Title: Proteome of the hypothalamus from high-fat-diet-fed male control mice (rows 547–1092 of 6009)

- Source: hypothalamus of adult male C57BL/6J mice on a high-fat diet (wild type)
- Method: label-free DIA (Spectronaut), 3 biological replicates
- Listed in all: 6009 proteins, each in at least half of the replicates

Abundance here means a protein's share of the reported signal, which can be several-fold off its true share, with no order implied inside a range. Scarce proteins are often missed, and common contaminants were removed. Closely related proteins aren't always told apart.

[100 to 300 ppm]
- Aars1, Alanine--tRNA ligase, cytoplasmic
- Acaa2, 3-ketoacyl-CoA thiolase, mitochondrial
- Acadl, Isoform of P51174, Long-chain specific acyl-CoA dehydrogenase, mitochondrial
- Acadm, Medium-chain specific acyl-CoA dehydrogenase, mitochondrial
- Acly, Isoform of Q91V92, ATP-citrate synthase
- Acot13, Acyl-coenzyme A thioesterase 13
- Acot2, Acyl-coenzyme A thioesterase 2, mitochondrial
- Acot3, Acyl-coenzyme A thioesterase 3
- Acot9, Acyl-coenzyme A thioesterase 9, mitochondrial
- Acsbg1, Long-chain-fatty-acid--CoA ligase ACSBG1
- Acsl6, Isoform of Q91WC3, Long chain acyl-CoA synthetase 6 isoform 3
- Actn4, Alpha-actinin-4
- Actr1a, Alpha-centractin
- Acyp1, Acylphosphatase-1
- Adap2, Arf-GAP with dual PH domain-containing protein 2
- Add1, Isoform of Q9QYC0, Aldolase_II domain-containing protein
- Add2, Beta-adducin
- Adh5, Alcohol dehydrogenase class-3
- Adk, Adenosine kinase
- Adprh, ADP-ribosylhydrolase ARH1
- Agk, Acylglycerol kinase, mitochondrial
- Ahcyl1, S-adenosylhomocysteine hydrolase-like protein 1
- Ahi1, Jouberin
- Aifm1, Apoptosis-inducing factor 1, mitochondrial
- Ak3, GTP:AMP phosphotransferase AK3, mitochondrial
- Akr1b1, Aldo-keto reductase family 1 member B1
- Akr7a2, Aflatoxin B1 aldehyde reductase member 2
- Aldh18a1, Delta-1-pyrroline-5-carboxylate synthase
- Aldh1l1, Cytosolic 10-formyltetrahydrofolate dehydrogenase
- Aldh6a1, Methylmalonate-semialdehyde/malonate-semialdehyde dehydrogenase [acylating], mitochondrial
- Ap1b1, AP-1 complex subunit beta-1
- Apeh, Acylamino-acid-releasing enzyme
- Apoa2, Apolipoprotein A-II
- Arf4, Isoform of P61750, ADP-ribosylation factor 4
- Arhgap1, Rho GTPase-activating protein 1
- Arhgap10, Rho GTPase-activating protein 10
- Arhgef7, Rho guanine nucleotide exchange factor 7
- Arl6ip1, ADP-ribosylation factor-like protein 6-interacting protein 1
- Arpc2, Actin-related protein 2/3 complex subunit 2
- Arpc3, Actin-related protein 2/3 complex subunit 3
- Arpc5, Actin-related protein 2/3 complex subunit 5
- Asah1, Acid ceramidase
- Aspa, Aspartoacylase
- Ass1, Argininosuccinate synthase
- Atad3a, ATPase family AAA domain-containing protein 3A
- Atcay, Caytaxin
- Atp1b3, Sodium/potassium-transporting ATPase subunit beta-3
- Atp2a2, Sarcoplasmic/endoplasmic reticulum calcium ATPase 2
- Atp2b1, Plasma membrane calcium-transporting ATPase 1
- Atp2b4, Isoform of Q6Q477, Calcium-transporting ATPase
- Atp5if1, ATPase inhibitor, mitochondrial
- Atp5me, ATP synthase F(0) complex subunit e, mitochondrial
- Atp6v0c, V-type proton ATPase 16 kDa proteolipid subunit c
- Atp6v1h, V-type proton ATPase subunit H
- Atxn10, Ataxin-10
- Baiap3, BAI1-associated protein 3
- Bola2, BolA-like protein 2
- Brk1, Protein BRICK1
- Brsk2, Serine/threonine-protein kinase BRSK2
- Cab39, Calcium-binding protein 39
- Cacna2d1, Voltage-dependent calcium channel subunit alpha-2/delta-1
- Cadm1, Cell adhesion molecule 1
- Cadm2, Cell adhesion molecule 2
- Cadps, Calcium-dependent secretion activator 1
- Camkv, CaM kinase-like vesicle-associated protein
- Cap2, Adenylyl cyclase-associated protein 2
- Capn2, Calpain-2 catalytic subunit
- Capns1, Calpain small subunit 1
- Carhsp1, Calcium-regulated heat stable protein 1
- Cct3, T-complex protein 1 subunit gamma
- Cct5, T-complex protein 1 subunit epsilon
- Cct7, T-complex protein 1 subunit eta
- Cct8, T-complex protein 1 subunit theta
- Cd200, OX-2 membrane glycoprotein
- Cd47, Isoform of Q61735, Integrin-associated protein
- Cd99l2, CD99 antigen-like protein 2
- Cdh13, Cadherin-13
- Cdh2, Cadherin-2
- Cdk18, Cyclin-dependent kinase 18
- Cds2, Phosphatidate cytidylyltransferase 2
- Chchd3, Isoform of Q9CRB9, MICOS complex subunit Mic19
- Chchd6, MICOS complex subunit Mic25
- Chmp4b, Charged multivesicular body protein 4b
- Clcc1, Chloride channel CLIC-like protein 1
- Clpp, ATP-dependent Clp protease proteolytic subunit, mitochondrial
- Clu, Clusterin
- Cmas, Isoform of Q99KK2, CMP-N-acetylneuraminic acid synthase
- Cmpk1, UMP-CMP kinase
- Cmpk2, UMP-CMP kinase 2, mitochondrial
- Cmtm4, CKLF-like MARVEL transmembrane domain-containing protein 4
- Cndp2, Cytosolic non-specific dipeptidase
- Cnpy2, Protein canopy homolog 2
- Cnpy3, Protein canopy homolog 3
- Cnrip1, CB1 cannabinoid receptor-interacting protein 1
- Comtd1, Catechol O-methyltransferase domain-containing protein 1
- Cops3, COP9 signalosome complex subunit 3
- Cops4, COP9 signalosome complex subunit 4
- Coro1a, Coronin-1A
- Cotl1, Coactosin-like protein
- Cox7b, Cytochrome c oxidase subunit 7B, mitochondrial
- Cpne1, Copine-1
- Cpne6, Copine-6
- Cryz, Quinone oxidoreductase
- Csnk1d, Casein kinase I isoform delta
- Cspg5, Chondroitin sulfate proteoglycan 5
- Cstb, Cystatin-B
- Ctnnb1, Catenin beta-1
- Ctnnd2, Isoform of O35927, Catenin delta-2
- Ctsb, Cathepsin B
- Ctsd, Cathepsin D
- Cul2, Cullin-2
- Cyc1, Cytochrome c1, heme protein, mitochondrial
- Cyfip1, Cytoplasmic FMR1-interacting protein 1
- Cygb, Cytoglobin
- Cyp2a5, Isoform of P20852, Cyp2a4 protein
- Cyrib, CYFIP-related Rac1 interactor B
- Dbn1, Drebrin
- Dclk1, Serine/threonine-protein kinase DCLK1
- Ddb1, DNA damage-binding protein 1
- Ddc, Aromatic-L-amino-acid decarboxylase
- Ddt, D-dopachrome decarboxylase
- Ddx1, ATP-dependent RNA helicase DDX1
- Ddx17, Probable ATP-dependent RNA helicase DDX17
- Ddx3x, ATP-dependent RNA helicase DDX3X
- Decr1, 2,4-dienoyl-CoA reductase [(3E)-enoyl-CoA-producing], mitochondrial
- Dera, Deoxyribose-phosphate aldolase
- Dhx9, ATP-dependent RNA helicase A
- Dlg1, Disks large homolog 1
- Dmtn, Dematin
- Dmxl2, DmX-like protein 2
- Dnajc11, DnaJ homolog subfamily C member 11
- Dnpep, Aspartyl aminopeptidase
- Dpysl3, Isoform of Q62188, Amidohydro-rel domain-containing protein
- Dusp3, Dual specificity protein phosphatase 3
- Dync1li1, Cytoplasmic dynein 1 light intermediate chain 1
- Dynlrb1, Dynein light chain roadblock-type 1
- Eci1, Enoyl-CoA delta isomerase 1, mitochondrial
- Ecpas, Proteasome adapter and scaffold protein ECM29
- Eef1b, Elongation factor 1-beta
- Eif3a, Eukaryotic translation initiation factor 3 subunit A
- Eif3f, Eukaryotic translation initiation factor 3 subunit F
- Eif3h, Eukaryotic translation initiation factor 3 subunit H
- Eif4b, Eukaryotic translation initiation factor 4B
- Elavl2, ELAV-like protein 2
- Elob, Elongin-B
- Eloc, Elongin-C
- Eml2, Echinoderm microtubule-associated protein-like 2
- Endod1, Endonuclease domain-containing 1 protein
- Eno2, Gamma-enolase
- Ensa, Alpha-endosulfine
- Epb41l1, Isoform of Q9Z2H5, FERM domain-containing protein
- Epm2aip1, EPM2A-interacting protein 1
- Erp29, Endoplasmic reticulum resident protein 29
- Etfa, Electron transfer flavoprotein subunit alpha, mitochondrial
- Fam98b, Protein FAM98B
- Fasn, Fatty acid synthase
- Fbl, rRNA 2'-O-methyltransferase fibrillarin
- Fbxo2, F-box only protein 2
- Fkbp2, Peptidyl-prolyl cis-trans isomerase FKBP2
- Flot1, Flotillin-1
- Fnbp1, Formin-binding protein 1
- Ftl1, Ferritin light chain 1
- G3bp2, Ras GTPase-activating protein-binding protein 2
- Gabarapl1, Gamma-aminobutyric acid receptor-associated protein-like 1
- Gabra1, Gamma-aminobutyric acid receptor subunit alpha-1
- Gad1, Glutamate decarboxylase 1
- Ganab, Neutral alpha-glucosidase AB
- Gars1, Glycine--tRNA ligase
- Gart, Trifunctional purine biosynthetic protein adenosine-3
- Gdap1, Ganglioside-induced differentiation-associated protein 1
- Gde1, Glycerophosphodiester phosphodiesterase 1
- Gdi1, Rab GDP dissociation inhibitor alpha
- Git1, ARF GTPase-activating protein GIT1
- Gk, Glycerol kinase
- Gls, Glutaminase kidney isoform, mitochondrial
- Gm49510, Gm49510 readthrough, Predicted gene, 49510
- Gm49804, Gm49804 readthrough, Nudix hydrolase domain-containing protein
- Gna11, Guanine nucleotide-binding protein subunit alpha-11
- Gna13, Guanine nucleotide-binding protein subunit alpha-13
- Gnaz, Guanine nucleotide-binding protein G(z) subunit alpha
- Gnb5, Guanine nucleotide-binding protein subunit beta-5
- Gng12, Guanine nucleotide-binding protein G(I)/G(S)/G(O) subunit gamma-12
- Gng3, Guanine nucleotide-binding protein G(I)/G(S)/G(O) subunit gamma-3
- Gpd1, Glycerol-3-phosphate dehydrogenase [NAD(+)], cytoplasmic
- Gpd1l, Glycerol-3-phosphate dehydrogenase 1-like protein
- Gphn, Gephyrin
- Gpm6b, Neuronal membrane glycoprotein M6-b
- Gpr158, Metabotropic glycine receptor
- Gpr37l1, G-protein coupled receptor 37-like 1
- Gps1, COP9 signalosome complex subunit 1
- Gpx1, Glutathione peroxidase 1
- Gsn, Gelsolin
- Gspt2, Eukaryotic peptide chain release factor GTP-binding subunit ERF3B
- Gstm2, Glutathione S-transferase Mu 2
- Gstz1, Isoform of Q9WVL0, Maleylacetoacetate isomerase
- Gucy1b1, Guanylate cyclase soluble subunit beta-1
- Guk1, Guanylate kinase
- H1-0, Histone H1.0
- Hacd3, Very-long-chain (3R)-3-hydroxyacyl-CoA dehydratase 3
- Hadha, Trifunctional enzyme subunit alpha, mitochondrial
- Hapln2, Hyaluronan and proteoglycan link protein 2
- Hapln4, Hyaluronan and proteoglycan link protein 4
- Hepacam, Hepatic and glial cell adhesion molecule
- Hint2, Adenosine 5'-monophosphoramidase HINT2
- Hint3, Adenosine 5'-monophosphoramidase HINT3
- Hmgb1, High mobility group protein B1
- Hmgb2, High mobility group protein B2
- Hmox2, Heme oxygenase 2
- Hnrnpd, Heterogeneous nuclear ribonucleoprotein D0
- Hnrnpul2, Heterogeneous nuclear ribonucleoprotein U-like protein 2
- Hprt1, Hypoxanthine-guanine phosphoribosyltransferase
- Hpx, Hemopexin
- Hsbp1, Heat shock factor-binding protein 1
- Hsd17b10, Isoform of O08756, 17beta-hydroxysteroid dehydrogenase type 10/short chain L-3-hydroxyacyl-CoA dehydrogenase
- Hsdl1, Inactive hydroxysteroid dehydrogenase-like protein 1
- Hspa1b/Hspa1a, Heat shock 70 kDa protein 1B
- Hspa4l, Heat shock 70 kDa protein 4L
- Hsph1, Heat shock protein 105 kDa
- Hyou1, Hypoxia up-regulated protein 1
- Idh2, Isocitrate dehydrogenase [NADP], mitochondrial
- Idh3b, Isocitrate dehydrogenase
- Ipo5, Importin-5
- Ipo7, Importin-7
- Iqsec1, IQ motif and SEC7 domain-containing protein 1
- Isg15, Ubiquitin-like protein ISG15
- Kcnab2, Voltage-gated potassium channel subunit beta-2
- Kgd4, Alpha-ketoglutarate dehydrogenase component 4
- Khdrbs1, KH domain-containing, RNA-binding, signal transduction-associated protein 1
- Khsrp, Far upstream element-binding protein 2
- Kiaa0513, Uncharacterized protein KIAA0513
- Kif2a, Kinesin-like protein KIF2A
- Kif5c, Kinesin heavy chain isoform 5C
- Kpnb1, Importin subunit beta-1
- Krt8, Keratin, type II cytoskeletal 8
- L2hgdh, L-2-hydroxyglutarate dehydrogenase, mitochondrial
- Lactb, Serine beta-lactamase-like protein LACTB, mitochondrial
- Lasp1, LIM and SH3 domain protein 1
- Lin7c, Protein lin-7 homolog C
- Lmnb2, Lamin-B2
- Lxn, Latexin
- Lypla2, Acyl-protein thioesterase 2
- Map2k1, Dual specificity mitogen-activated protein kinase kinase 1
- Map2k2, Dual specificity mitogen-activated protein kinase kinase 2
- Map4, Isoform of P27546, Microtubule-associated protein
- Mapk10, Isoform of Q61831, Mitogen-activated protein kinase
- Mapk3, Mitogen-activated protein kinase 3
- Mapre2, Microtubule-associated protein RP/EB family member 2
- Mars1, Methionine--tRNA ligase, cytoplasmic
- Mat2a, S-adenosylmethionine synthase isoform type-2
- Mblac2, Acyl-coenzyme A thioesterase MBLAC2
- Mccc1, Methylcrotonoyl-CoA carboxylase subunit alpha, mitochondrial
- Mt-Cyb, Cytochrome b
- Mtcl3, Microtubule cross-linking factor 3
- Mthfd1l, Monofunctional C1-tetrahydrofolate synthase, mitochondrial
- Mtx2, Metaxin-2
- Myef2, Myelin expression factor 2
- Myh6, Myosin-6
- Myl12a, Isoform of Q3THE2, Myosin, light chain 12A, regulatory, non-sarcomeric
- Napa, Alpha-soluble NSF attachment protein
- Nars1, Asparagine--tRNA ligase, cytoplasmic
- Naxd, ATP-dependent (S)-NAD(P)H-hydrate dehydratase
- Naxe, NAD(P)H-hydrate epimerase
- Ncdn, Neurochondrin
- Ncl, Nucleolin
- Ncs1, Neuronal calcium sensor 1
- Ndrg1, Protein NDRG1
- Ndrg4, Protein NDRG4
- Ndufa2, NADH dehydrogenase [ubiquinone] 1 alpha subcomplex subunit 2
- Ndufa3, NADH dehydrogenase [ubiquinone] 1 alpha subcomplex subunit 3
- Ndufa5, NADH dehydrogenase [ubiquinone] 1 alpha subcomplex subunit 5
- Ndufab1, Acyl carrier protein, mitochondrial
- Ndufb11, NADH dehydrogenase [ubiquinone] 1 beta subcomplex subunit 11, mitochondrial
- Ndufb3, NADH dehydrogenase [ubiquinone] 1 beta subcomplex subunit 3
- Ndufb5, NADH dehydrogenase [ubiquinone] 1 beta subcomplex subunit 5, mitochondrial
- Ndufb8, NADH dehydrogenase [ubiquinone] 1 beta subcomplex subunit 8, mitochondrial
- Ndufc2, NADH dehydrogenase [ubiquinone] 1 subunit C2
- Ndufs3, NADH dehydrogenase [ubiquinone] iron-sulfur protein 3, mitochondrial
- Nebl, LIM zinc-binding domain-containing Nebulette
- Nedd4, E3 ubiquitin-protein ligase NEDD4
- Nefh, Neurofilament heavy polypeptide
- Ngb, Neuroglobin
- Nit1, Deaminated glutathione amidase
- Nmral1, NmrA-like family domain-containing protein 1
- Npm1, Nucleophosmin
- Nras, GTPase NRas
- Nrcam, Neuronal cell adhesion molecule
- Nt5c, 5'(3')-deoxyribonucleotidase, cytosolic type
- Nudc, Nuclear migration protein nudC
- Nudt10/Nudt11, Diphosphoinositol polyphosphate phosphohydrolase 3-alpha
- Nutf2, Nuclear transport factor 2
- Ociad1, OCIA domain-containing protein 1
- Ogdhl, Isoform of E9Q7L0, Transket_pyr domain-containing protein
- Ola1, Obg-like ATPase 1
- P4hb, Protein disulfide-isomerase
- Pacs1, Phosphofurin acidic cluster sorting protein 1
- Pafah1b3, Platelet-activating factor acetylhydrolase IB subunit alpha1
- Pak1, Isoform of O88643, Non-specific serine/threonine protein kinase
- Park7, Parkinson disease protein 7 homolog
- Pcbd1, Pterin-4-alpha-carbinolamine dehydratase
- Pcbp1, Poly(rC)-binding protein 1
- Pcca, Propionyl-CoA carboxylase alpha chain, mitochondrial
- Pdcd6ip, Programmed cell death 6-interacting protein
- Pde1b, Dual specificity calcium/calmodulin-dependent 3',5'-cyclic nucleotide phosphodiesterase 1B
- Pdhx, Pyruvate dehydrogenase protein X component, mitochondrial
- Pdxp, Chronophin
- Pea15, Astrocytic phosphoprotein PEA-15
- Pfas, Phosphoribosylformylglycinamidine synthase
- Pfkl, ATP-dependent 6-phosphofructokinase, liver type
- Pgp, Glycerol-3-phosphate phosphatase
- Pgrmc2, Membrane-associated progesterone receptor component 2
- Phf24, PHD finger protein 24
- Phyhip, Phytanoyl-CoA hydroxylase-interacting protein
- Pip4k2a, Phosphatidylinositol 5-phosphate 4-kinase type-2 alpha
- Pip5k1c, Phosphatidylinositol 4-phosphate 5-kinase type-1 gamma
- Pithd1, PITH domain-containing protein 1
- Plec, Plectin
- Plpbp, Pyridoxal phosphate homeostasis protein
- Pnpo, Pyridoxine-5'-phosphate oxidase
- Ppid, Peptidyl-prolyl cis-trans isomerase D
- Ppm1a, Protein phosphatase 1A
- Ppme1, Protein phosphatase methylesterase 1
- Ppp1cb, Serine/threonine-protein phosphatase PP1-beta catalytic subunit
- Ppp1cc, Serine/threonine-protein phosphatase PP1-gamma catalytic subunit
- Ppp1r14c, Protein phosphatase 1 regulatory subunit 14C
- Ppp1r2, Protein phosphatase inhibitor 2
- Ppp1r21, Protein phosphatase 1 regulatory subunit 21
- Ppp2r2a, Serine/threonine-protein phosphatase 2A 55 kDa regulatory subunit B alpha isoform
- Ppp2r5c, Serine/threonine-protein phosphatase 2A 56 kDa regulatory subunit gamma isoform
- Prdx3, Thioredoxin-dependent peroxide reductase, mitochondrial
- Prkar1b, cAMP-dependent protein kinase type I-beta regulatory subunit
- Prnp, Major prion protein
- Prps1, Ribose-phosphate pyrophosphokinase 1
- Prxl2b, Prostamide/prostaglandin F synthase
- Psap, Prosaposin
- Psip1, PC4 and SFRS1-interacting protein
- Psma3, Proteasome subunit alpha type-3
- Psma5, Proteasome subunit alpha type-5
- Psma6, Proteasome subunit alpha type-6
- Psmb2, Proteasome subunit beta type-2
- Psmb5, Proteasome subunit beta type-5
- Psmc1, 26S proteasome regulatory subunit 4
- Psmc3, 26S proteasome regulatory subunit 6A
- Psmc4, 26S proteasome regulatory subunit 6B
- Psmc5, 26S proteasome regulatory subunit 8
- Psmd1, 26S proteasome non-ATPase regulatory subunit 1
- Psmd11, 26S proteasome non-ATPase regulatory subunit 11
- Psmd14, 26S proteasome non-ATPase regulatory subunit 14
- Psmd2, 26S proteasome non-ATPase regulatory subunit 2
- Psmd5, 26S proteasome non-ATPase regulatory subunit 5
- Psmd7, 26S proteasome non-ATPase regulatory subunit 7
- Psph, Phosphoserine phosphatase
- Ptbp2, Polypyrimidine tract-binding protein 2
- Ptms, Parathymosin
- Ptpn11, Tyrosine-protein phosphatase non-receptor type 11
- Purb, Transcriptional regulator protein Pur-beta
- Pzp, Pregnancy zone protein
- Rab18, Ras-related protein Rab-18
- Rab2a, Ras-related protein Rab-2A
- Rab31, Ras-related protein Rab-31
- Rab3c, Ras-related protein Rab-3C
- Rab5a, Ras-related protein Rab-5A
- Rab5b, Ras-related protein Rab-5B
- Rab6a, Ras-related protein Rab-6A
- Rab6b, Ras-related protein Rab-6B
- Rac1, Ras-related C3 botulinum toxin substrate 1
- Rac3, Ras-related C3 botulinum toxin substrate 3
- Rack1, Small ribosomal subunit protein RACK1
- Rad23a, UV excision repair protein RAD23 homolog A
- Rap1gds1, Rap1 GTPase-GDP dissociation stimulator 1
- Rars1, Arginine--tRNA ligase, cytoplasmic
- Rasal1, RasGAP-activating-like protein 1
- Rbmxl1, RNA binding motif protein, X-linked-like-1
- Rcn2, Reticulocalbin-2
- Reep1, Isoform of Q8BGH4, Receptor expression-enhancing protein
- Reep2, Receptor expression-enhancing protein 2
- Rftn2, Raftlin-2
- Rgs7, Isoform of O54829, Regulator of G-protein-signaling 7
- Rnpep, Aminopeptidase B
- Rock2, Isoform of P70336, Rho-associated protein kinase
- Rpl11, Large ribosomal subunit protein uL5
- Rpl13, Large ribosomal subunit protein eL13
- Rpl14, Large ribosomal subunit protein eL14
- Rpl17, Large ribosomal subunit protein uL22
- Rpl18, Large ribosomal subunit protein eL18
- Rpl18a, Large ribosomal subunit protein eL20
- Rpl19, Large ribosomal subunit protein eL19
- Rpl21, Large ribosomal subunit protein eL21
- Rpl22, Large ribosomal subunit protein eL22
- Rpl23, Large ribosomal subunit protein uL14
- Rpl23a, Large ribosomal subunit protein uL23
- Rpl32, Large ribosomal subunit protein eL32
- Rpl7, Large ribosomal subunit protein uL30
- Rpl8, Large ribosomal subunit protein uL2
- Rplp0, Large ribosomal subunit protein uL10
- Rplp2, Large ribosomal subunit protein P2
- Rps10, Small ribosomal subunit protein eS10
- Rps14, Small ribosomal subunit protein uS11
- Rps15a, Small ribosomal subunit protein uS8
- Rps16, Small ribosomal subunit protein uS9
- Rps19, Small ribosomal subunit protein eS19
- Rps20, Small ribosomal subunit protein uS10
- Rps21, Small ribosomal subunit protein eS21
- Rps27l, Small ribosomal subunit protein eS27-like
- Rps3a, Small ribosomal subunit protein eS1
- Rps6, Small ribosomal subunit protein eS6
- Rps8, Small ribosomal subunit protein eS8
- Rtn4, Reticulon-4
- RTRAF, RNA transcription, translation and transport factor protein
- S100b, Protein S100-B
- Sars1, Serine--tRNA ligase, cytoplasmic
- Scamp1, Secretory carrier-associated membrane protein 1
- Sccpdh, Saccharopine dehydrogenase-like oxidoreductase
- Scg5, Neuroendocrine protein 7B2
- Scp2, Sterol carrier protein 2
- Selenbp1, Methanethiol oxidase
- Septin2, Septin-2
- Septin4, Septin-4
- Septin6, Septin-6
- Septin8, Septin-8
- Serbp1, SERPINE1 mRNA-binding protein 1
- Serpina1a, Alpha-1-antitrypsin 1-1
- Serpinb1a, Leukocyte elastase inhibitor A
- Sfpq, Splicing factor, proline- and glutamine-rich
- Sfxn1, Sideroflexin-1
- Sgsm1, Isoform of Q8BPQ7, Small G protein signaling modulator 1
- Sh3glb1, Endophilin-B1
- Slc17a7, Vesicular glutamate transporter 1
- Slc1a3, Excitatory amino acid transporter 1
- Slc25a1, Tricarboxylate transport protein, mitochondrial
- Slc25a18, Mitochondrial glutamate carrier 2
- Slc2a1, Solute carrier family 2, facilitated glucose transporter member 1
- Slc2a3, Solute carrier family 2, facilitated glucose transporter member 3
- Slc4a4, Isoform of O88343, Anion exchange protein
- Slc6a17, Sodium-dependent neutral amino acid transporter SLC6A17
- Snd1, Staphylococcal nuclease domain-containing protein 1
- Snrpg, Small nuclear ribonucleoprotein G
- Snx12, Isoform of O70493, PX domain-containing protein
- Snx27, Sorting nexin-27
- Snx3, Sorting nexin-3
- Snx4, Sorting nexin-4
- Snx5, Sorting nexin-5
- Spr, Isoform of Q64105, Sepiapterin reductase
- Srgap3, SLIT-ROBO Rho GTPase-activating protein 3
- Srm, Spermidine synthase
- Srsf1, Serine/arginine-rich splicing factor 1
- Ssr1, Translocon-associated protein subunit alpha
- Sst, Somatostatin
- Strap, Serine-threonine kinase receptor-associated protein
- Suclg2, Succinate--CoA ligase [GDP-forming] subunit beta, mitochondrial
- Sugt1, Protein SGT1 homolog
- Sult4a1, Sulfotransferase 4A1
- Sv2b, Synaptic vesicle glycoprotein 2B
- Sv2c, Synaptic vesicle glycoprotein 2C
- Synj2bp, Synaptojanin-2-binding protein
- Syt2, Synaptotagmin-2
- Sytl2, Synaptotagmin-like protein 2
- Tars3, Threonine--tRNA ligase 2, cytoplasmic
- Tbc1d24, TBC1 domain family member 24
- Tbcb, Tubulin-folding cofactor B
- Tceal5, Transcription elongation factor A protein-like 5
- Thop1, Thimet oligopeptidase
- Timm10, Mitochondrial import inner membrane translocase subunit Tim10
- Timm44, Mitochondrial import inner membrane translocase subunit TIM44
- Timp2, Metalloproteinase inhibitor 2
- Tiprl, TIP41-like protein
- Tln1, Talin-1
- Tln2, Isoform of Q71LX4, Talin-2
- Tmem163, Transmembrane protein 163
- Tmem33, Transmembrane protein 33
- Tmod2, Tropomodulin-2
- Tmsb10, Isoform of Q6ZWY8, Thymosin beta-10
- Tnr, Tenascin-R
- Tpt1, Translationally-controlled tumor protein
- Tsc22d1, TSC22 domain family protein 1
- Tspan2, Tetraspanin-2
- Tst, Thiosulfate sulfurtransferase
- Uba5, Ubiquitin-like modifier-activating enzyme 5
- Ube2d3/Ube2d2, Ubiquitin-conjugating enzyme E2 D3
- Ube2o, (E3-independent) E2 ubiquitin-conjugating enzyme UBE2O
- Ube3a, Ubiquitin-protein ligase E3A
- Ubqln2, Ubiquilin-2
- Ugp2, UTP--glucose-1-phosphate uridylyltransferase
- Uqcc6, Ubiquinol-cytochrome c reductase complex assembly factor 6
- Usp14, Ubiquitin carboxyl-terminal hydrolase 14
- Vamp2, Vesicle-associated membrane protein 2
- Vapb, Vesicle-associated membrane protein-associated protein B
- Vgf, Neurosecretory protein VGF
- Vim, Vimentin
- Vps35, Vacuolar protein sorting-associated protein 35
- Wdr37, WD repeat-containing protein 37
- Xpo1, Exportin-1
- Yars, Isoform of Q91WQ3, Tyrosine--tRNA ligase

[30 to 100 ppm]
- Acads, Short-chain specific acyl-CoA dehydrogenase, mitochondrial
- Acadvl, Very long-chain specific acyl-CoA dehydrogenase, mitochondrial
- Aco1, Cytoplasmic aconitate hydratase
- Acsf2, Medium-chain acyl-CoA ligase ACSF2, mitochondrial
- Agpat1, 1-acyl-sn-glycerol-3-phosphate acyltransferase alpha
- Ak4, Adenylate kinase 4, mitochondrial
- Alcam, Isoform of Q61490, Activated leukocyte cell adhesion molecule
- Aplp1, Amyloid beta precursor like protein 1
- Arpc4, Actin-related protein 2/3 complex subunit 4
- Cand1, Cullin-associated NEDD8-dissociated protein 1
- Celf4, CUGBP Elav-like family member 4
- Cpt2, Carnitine O-palmitoyltransferase 2, mitochondrial
- Ctbp1, C-terminal-binding protein 1
- Cyb5a, Cytochrome b5
- Dctn3, Dynactin subunit 3
- Erh, Enhancer of rudimentary homolog
- Ezr, Ezrin
- Glg1, Golgi apparatus protein 1
- Haghl, Hydroxyacylglutathione hydrolase-like protein
- Hnrnpc, Heterogeneous nuclear ribonucleoproteins C1/C2
- Iars2, Isoleucine--tRNA ligase, mitochondrial
- Ilf2, Interleukin enhancer-binding factor 2
- Itpa, Inosine triphosphate pyrophosphatase
- Kif5b, Kinesin-1 heavy chain
- Map1s, Microtubule-associated protein 1S
- MGI:1916801, Uncharacterized protein C1orf198 homolog
- Myo18a, Unconventional myosin-XVIIIa
- Naca, Nascent polypeptide-associated complex subunit alpha, muscle-specific form
- Nos1, Isoform of Q9Z0J4, Constitutive NOS
- Nploc4, Nuclear protein localization protein 4 homolog
- Ogt, UDP-N-acetylglucosamine--peptide N-acetylglucosaminyltransferase 110 kDa subunit
- Paics, Bifunctional phosphoribosylaminoimidazole carboxylase/phosphoribosylaminoimidazole succinocarboxamide synthetase
- Pdcd6, Programmed cell death protein 6
- Pon2, Serum paraoxonase/arylesterase 2
- Prep, Prolyl endopeptidase
- Psmc6, 26S proteasome regulatory subunit 10B
- Rmdn3, Regulator of microtubule dynamics protein 3
- Rnh1, Ribonuclease inhibitor
- Rpl3, Large ribosomal subunit protein uL3
- Rpl9, Large ribosomal subunit protein uL6
- Rps17, Small ribosomal subunit protein eS17
- Scai, Protein SCAI
- Sfxn3, Sideroflexin-3
- Sh3gl3, Isoform of Q62421, Endophilin-A3
- Slc12a2, Isoform of P55012, Solute carrier family 12 member 2
- Slc44a1, Choline transporter-like protein 1
- Slc6a7, Sodium-dependent proline transporter
- Srsf7, Serine/arginine-rich splicing factor 7
- Syn3, Synapsin-3
- Tagln2, Transgelin-2
- Thnsl1, Threonine synthase-like 1
- Tpd52l2, Isoform of Q9CYZ2, Tumor protein D54
- Trmt112, Multifunctional methyltransferase subunit TRM112-like protein
- Tsnax, Translin-associated protein X